RhoGAP93B (Rho GTPase-activating protein 39) in Drosophila melanogaster

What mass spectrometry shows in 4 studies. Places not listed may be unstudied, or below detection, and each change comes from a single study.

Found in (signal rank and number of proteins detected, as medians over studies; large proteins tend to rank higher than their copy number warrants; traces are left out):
* head  #2400 of 5800 (2 studies, 2200 to 2700)
* prepupa  #4400 of 6900 (1 study)

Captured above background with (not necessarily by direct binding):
* immunoprecipitates from synaptosome preparations of adult Drosophila melanogaster heads; anti-BRP immunoprecipitation vs IgG control: 20× (n=4)